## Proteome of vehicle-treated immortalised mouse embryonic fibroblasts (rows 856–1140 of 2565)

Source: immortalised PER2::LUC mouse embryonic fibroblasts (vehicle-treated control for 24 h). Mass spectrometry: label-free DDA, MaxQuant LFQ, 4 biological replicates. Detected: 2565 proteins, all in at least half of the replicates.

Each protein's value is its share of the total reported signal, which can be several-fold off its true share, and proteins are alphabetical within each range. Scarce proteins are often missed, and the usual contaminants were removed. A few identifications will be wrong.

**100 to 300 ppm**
gene	protein name
Abcf1	ATP-binding cassette sub-family F member 1
Abcf2	ATP-binding cassette sub-family F member 2
Abi1	Abl interactor 1
Acaa1a/Acaa1b	3-ketoacyl-CoA thiolase A, peroxisomal
Acad9	Complex I assembly factor ACAD9, mitochondrial
Acadl	Long-chain specific acyl-CoA dehydrogenase, mitochondrial
Acadm	Medium-chain specific acyl-CoA dehydrogenase, mitochondrial
Acads	Short-chain specific acyl-CoA dehydrogenase, mitochondrial
Acat2	Acetyl-CoA acetyltransferase, cytosolic
Acly	ATP-citrate synthase
Adam9	Disintegrin and metalloproteinase domain-containing protein 9
Adamtsl3	ADAMTS-like 3
Ahcyl1	S-adenosylhomocysteine hydrolase-like protein 1
Aimp1	Aminoacyl tRNA synthase complex-interacting multifunctional protein 1
Alg5	Dolichyl-phosphate beta-glucosyltransferase
Anapc1	Anaphase-promoting complex subunit 1
Ano6	Anoctamin-6
Anxa11	Annexin A11
Ap2m1	AP-2 complex subunit mu
Api5	Apoptosis inhibitor 5
Arglu1	Arginine and glutamate-rich protein 1
Arl8b	ADP-ribosylation factor-like protein 8B
Arpc2	Actin-related protein 2/3 complex subunit 2
Arpc3	Actin-related protein 2/3 complex subunit 3
Arpp19	cAMP-regulated phosphoprotein 19
Atl3	Atlastin-3
Atp2a2	Sarcoplasmic/endoplasmic reticulum calcium ATPase 2
Atxn10	Ataxin-10
Bcat1	Branched-chain-amino-acid aminotransferase, cytosolic
Bclaf1	Bcl-2-associated transcription factor 1
Bola2	BolA-like protein 2
Bub3	Mitotic checkpoint protein BUB3
C1qbp	Complement component 1 Q subcomponent-binding protein, mitochondrial
Capns1	Calpain small subunit 1
Cast	Calpastatin
Cbfb	Core-binding factor subunit beta
Cbx5	Chromobox protein homolog 5
Ccdc102a	Coiled-coil domain-containing protein 102A
Cd44	CD44 antigen
Cd81	CD81 antigen
Cd9	CD9 antigen
Cdh2	Cadherin-2
Cdk4	Cyclin-dependent kinase 4
Cers2	Ceramide synthase 2
Cfl2	Cofilin-2
Chchd2	Coiled-coil-helix-coiled-coil-helix domain-containing protein 2
Chchd4	Mitochondrial intermembrane space import and assembly protein 40
Clint1	Clathrin interactor 1
Cnpy4	Protein canopy homolog 4
Col12a1	Collagen alpha-1(XII) chain
Col1a1	Collagen alpha-1(I) chain
Cops2	COP9 signalosome complex subunit 2
Cops4	COP9 signalosome complex subunit 4
Cops7a	COP9 signalosome complex subunit 7a
Cops8	COP9 signalosome complex subunit 8
Copz1	Coatomer subunit zeta-1
Cpne1	Copine-1
Ctnnbl1	Beta-catenin-like protein 1
Ctps1	CTP synthase 1
Dbi	Acyl-CoA-binding protein
Dctn1	Dynactin subunit 1
Ddb1	DNA damage-binding protein 1
Ddt	D-dopachrome decarboxylase
Decr1	2,4-dienoyl-CoA reductase [(3E)-enoyl-CoA-producing], mitochondrial
Dkc1	H/ACA ribonucleoprotein complex subunit DKC1
Dnajb4	DnaJ homolog subfamily B member 4
Dynll1	Dynein light chain 1, cytoplasmic
Ebna1bp2	Probable rRNA-processing protein EBP2
Ecsit	Evolutionarily conserved signaling intermediate in Toll pathway, mitochondrial
Edc4	Enhancer of mRNA-decapping protein 4
Efl1	Elongation factor-like GTPase 1
Eif2a	Eukaryotic translation initiation factor 2A
Eif3f	Eukaryotic translation initiation factor 3 subunit F
Eif3l	Eukaryotic translation initiation factor 3 subunit L
Eif4g1	Eukaryotic translation initiation factor 4 gamma 1
Eif5	Eukaryotic translation initiation factor 5
Erlin2	Erlin-2
Ero1a	ERO1-like protein alpha
Fads3	Fatty acid desaturase 3
Faf2	FAS-associated factor 2
Farp1	FERM, ARHGEF and pleckstrin domain-containing protein 1
Fasn	Fatty acid synthase
Fermt2	Fermitin family homolog 2
Fhl2	Four and a half LIM domains protein 2
Fkbp9	Peptidyl-prolyl cis-trans isomerase FKBP9
Flot1	Flotillin-1
Fubp3	Far upstream element (FUSE) binding protein 3
G6pdx	Glucose-6-phosphate 1-dehydrogenase X
Gcsh	Glycine cleavage system H protein, mitochondrial
Gdi1	Rab GDP dissociation inhibitor alpha
Gfus	GDP-L-fucose synthase
Glod4	Glyoxalase domain-containing protein 4
Gnas	Guanine nucleotide-binding protein G(s) subunit alpha isoforms XLas
Golgb1	Golgin B1
Golt1b	Vesicle transport protein GOT1B
Gpc4	Glypican-4
Gpi	Glucose-6-phosphate isomerase
Grb10	Growth factor receptor-bound protein 10
Grpel1	GrpE protein homolog 1, mitochondrial
Gsr	Glutathione reductase, mitochondrial
Gstm1	Glutathione S-transferase Mu 1
H1-3	Histone H1.3
Hcfc1	Host cell factor 1
Hdac2	Histone deacetylase 2
Hm13	Signal peptide peptidase
Hnrnpa0	Heterogeneous nuclear ribonucleoprotein A0
Hnrnpdl	Heterogeneous nuclear ribonucleoprotein D-like
Hnrnph2	Heterogeneous nuclear ribonucleoprotein H2
Hnrnpr	Heterogeneous nuclear ribonucleoprotein Q
Hook3	Protein Hook homolog 3
Hp1bp3	Heterochromatin protein 1-binding protein 3
Iars2	Isoleucine--tRNA ligase, mitochondrial
Ide	Insulin-degrading enzyme
Idh3g	Isocitrate dehydrogenase [NAD] subunit gamma 1, mitochondrial
Igf2bp3	Insulin-like growth factor 2 mRNA-binding protein 3
Impa1	Inositol monophosphatase 1
Jpt2	Jupiter microtubule associated homolog 2
Khdrbs1	KH domain-containing, RNA-binding, signal transduction-associated protein 1
Ktn1	Kinectin
Lemd3	Inner nuclear membrane protein Man1
Letm1	Mitochondrial proton/calcium exchanger protein
Lima1	LIM domain and actin-binding protein 1
Lin7c	Protein lin-7 homolog C
Lman2	Vesicular integral-membrane protein VIP36
Lmnb2	Lamin-B2
Lrrc59	Leucine-rich repeat-containing protein 59
Ltbp1	Latent-transforming growth factor beta-binding protein 1
Ly6c1/Ly6c2	Lymphocyte antigen 6C1
Manf	Mesencephalic astrocyte-derived neurotrophic factor
Map2k2	Dual specificity mitogen-activated protein kinase kinase 2
Mapk1	Mitogen-activated protein kinase 1
Mapk3	Mitogen-activated protein kinase 3
Mars1	Methionine--tRNA ligase, cytoplasmic
Mavs	Mitochondrial antiviral-signaling protein
Mcam	Cell surface glycoprotein MUC18
Mcm2	DNA replication licensing factor MCM2
Mff	Mitochondrial fission factor
Mmgt1	ER membrane protein complex subunit 5
Mrps15	Small ribosomal subunit protein uS15m
Msrb3	Methionine-R-sulfoxide reductase B3, mitochondrial
Mta2	Metastasis-associated protein MTA2
Mvp	Major vault protein
Naa10	N-alpha-acetyltransferase 10
Naa15	N-alpha-acetyltransferase 15, NatA auxiliary subunit
Naga	Alpha-N-acetylgalactosaminidase
Nasp	Nuclear autoantigenic sperm protein
Ndufa8	NADH dehydrogenase [ubiquinone] 1 alpha subcomplex subunit 8
Ndufa9	NADH dehydrogenase [ubiquinone] 1 alpha subcomplex subunit 9, mitochondrial
Ndufb4	NADH dehydrogenase [ubiquinone] 1 beta subcomplex subunit 4
Ndufs3	NADH dehydrogenase [ubiquinone] iron-sulfur protein 3, mitochondrial
Nes	Nestin
Nfix	Nuclear factor 1 X-type
Nifk	MKI67 FHA domain-interacting nucleolar phosphoprotein
Nisch	Nischarin
Nob1	RNA-binding protein NOB1
Npepps	Puromycin-sensitive aminopeptidase
Nptn	Neuroplastin
Nsun2	RNA cytosine C(5)-methyltransferase NSUN2
Nudcd2	NudC domain-containing protein 2
Ogdh	2-oxoglutarate dehydrogenase complex component E1
Osbpl3	Oxysterol-binding protein-related protein 3
Ostf1	Osteoclast-stimulating factor 1
P10404	MLV-related proviral Env polyprotein
P3h1	Prolyl 3-hydroxylase 1
Pabpc4	Polyadenylate-binding protein
Pacsin2	Protein kinase C and casein kinase substrate in neurons protein 2
Pafah1b1	Platelet-activating factor acetylhydrolase IB subunit beta
Pafah1b3	Platelet-activating factor acetylhydrolase IB subunit alpha1
Pcnp	PEST proteolytic signal-containing nuclear protein
Pdcd4	Programmed cell death protein 4
Pdcd6ip	Programmed cell death 6-interacting protein
Pfas	Phosphoribosylformylglycinamidine synthase
Pfdn1	Prefoldin subunit 1
Pfkl	ATP-dependent 6-phosphofructokinase, liver type
Pgd	6-phosphogluconate dehydrogenase, decarboxylating
Pin4	Peptidyl-prolyl cis-trans isomerase NIMA-interacting 4
Pitpna	Phosphatidylinositol transfer protein alpha isoform
Pla2g4a	Cytosolic phospholipase A2
Plekho2	Pleckstrin homology domain-containing family O member 2
Poldip3	Polymerase delta-interacting protein 3
Polr2a	DNA-directed RNA polymerase II subunit RPB1
Postn	Periostin
Ppid	Peptidyl-prolyl cis-trans isomerase D
Ppp1r18	Phostensin
Ppp2r2a	Serine/threonine-protein phosphatase 2A 55 kDa regulatory subunit B alpha isoform
Prmt3	Protein arginine N-methyltransferase 3
Prpf40a	Pre-mRNA-processing factor 40 homolog A
Prpf8	Pre-mRNA-processing-splicing factor 8
Prrc2a	Protein PRRC2A
Prrc2c	Protein PRRC2C
Psip1	PC4 and SFRS1-interacting protein
Psmb2	Proteasome subunit beta type-2
Psmc5	26S proteasome regulatory subunit 8
Psmd13	26S proteasome non-ATPase regulatory subunit 13
Psme1	Proteasome activator complex subunit 1
Puf60	Poly(U)-binding-splicing factor PUF60
Purb	Transcriptional regulator protein Pur-beta
Pvr	Poliovirus receptor
Pycr1	Pyrroline-5-carboxylate reductase 1, mitochondrial
Pycr2	Pyrroline-5-carboxylate reductase 2
Pycr3	Pyrroline-5-carboxylate reductase 3
Q8C3W1	Uncharacterized protein C1orf198 homolog
Rab18	Ras-related protein Rab-18
Rab2a/Rab2b	Ras-related protein Rab-2A
Rab34	Ras-related protein Rab-34
Rad23b	UV excision repair protein RAD23 homolog B
Rala	Ras-related protein Ral-A
Raly	RNA-binding protein Raly
Rbm25	RNA-binding protein 25
Rbm26	RNA-binding protein 26
Rbm39	RNA-binding protein 39
Rcn1	Reticulocalbin-1
Rcn2	Reticulocalbin-2
Rimoc1	RAB7A-interacting MON1-CCZ1 complex subunit 1
Rps15	Small ribosomal subunit protein uS19
Rps23	Small ribosomal subunit protein uS12
S100a11	Protein S100-A11
Sacm1l	Phosphatidylinositol-3-phosphatase SAC1
Safb	Scaffold attachment factor B1
Samhd1	Deoxynucleoside triphosphate triphosphohydrolase SAMHD1
Scpep1	Retinoid-inducible serine carboxypeptidase
Sec22b	Vesicle-trafficking protein SEC22b
Sec23a	Protein transport protein Sec23A
Sec23ip	SEC23-interacting protein
Sec31a	Protein transport protein Sec31A
Sec61a1/Sec61a2	Protein transport protein Sec61 subunit alpha isoform 1
Sec63	Translocation protein SEC63 homolog
Sel1l	Protein sel-1 homolog 1
Septin8	Septin-8
Sf3a3	Splicing factor 3A subunit 3
Sf3b1	Splicing factor 3B subunit 1
Sf3b2	Splicing factor 3B subunit 2
Sf3b5	Splicing factor 3B subunit 5
Sgpl1	Sphingosine-1-phosphate lyase 1
Sgta	Small glutamine-rich tetratricopeptide repeat-containing protein alpha
Shmt1	Serine hydroxymethyltransferase, cytosolic
Skp1	S-phase kinase-associated protein 1
Slc12a7	Solute carrier family 12 member 7
Slit2	Slit homolog 2 protein
Smap	Small acidic protein
Smc1a	Structural maintenance of chromosomes protein 1A
Snrpa1	U2 small nuclear ribonucleoprotein A'
Snrpc	U1 small nuclear ribonucleoprotein C
Snx12	Sorting nexin-12
Snx6	Sorting nexin-6
Spart	Spartin
Spcs2	Signal peptidase complex subunit 2
Sptan1	Spectrin alpha chain, non-erythrocytic 1
Srprb	Signal recognition particle receptor subunit beta
Ssbp1	Single-stranded DNA-binding protein, mitochondrial
Stk24	Serine/threonine-protein kinase 24
Strap	Serine-threonine kinase receptor-associated protein
Stt3a	Dolichyl-diphosphooligosaccharide--protein glycosyltransferase subunit STT3A
Suclg2	Succinate--CoA ligase [GDP-forming] subunit beta, mitochondrial
Sugt1	Protein SGT1 homolog
Surf4	Surfeit locus protein 4
Tbc1d15	TBC1 domain family member 15
Tcof1	Treacle protein
Timm10	Mitochondrial import inner membrane translocase subunit Tim10
Timm13	Mitochondrial import inner membrane translocase subunit Tim13
Timm50	Mitochondrial import inner membrane translocase subunit TIM50
Timm9	Mitochondrial import inner membrane translocase subunit Tim9
Tm9sf3	Transmembrane 9 superfamily member 3
Tnks1bp1	182 kDa tankyrase-1-binding protein
Tnpo2	Transportin-2
Top2b	DNA topoisomerase 2-beta
Tpr	Nucleoprotein TPR
Trip10	Cdc42-interacting protein 4
Trnt1	CCA tRNA nucleotidyltransferase 1, mitochondrial
Ttc1	Tetratricopeptide repeat protein 1
Tuba1c	Tubulin alpha-1C chain
Ube2i	SUMO-conjugating enzyme UBC9
Ube2k	Ubiquitin-conjugating enzyme E2 K
Ube2l3	Ubiquitin-conjugating enzyme E2 L3
Ugp2	UTP--glucose-1-phosphate uridylyltransferase
Uqcr10	Cytochrome b-c1 complex subunit 9
Uso1	General vesicular transport factor p115
Usp15	Ubiquitin carboxyl-terminal hydrolase 15
Utp18	U3 small nucleolar RNA-associated protein 18 homolog
Utrn	Utrophin
Vamp3/Vamp2	Vesicle-associated membrane protein 3
Vamp8	Vesicle-associated membrane protein 8
Vapb	Vesicle-associated membrane protein-associated protein B
Vps29	Vacuolar protein sorting-associated protein 29
Wdr12	Ribosome biogenesis protein WDR12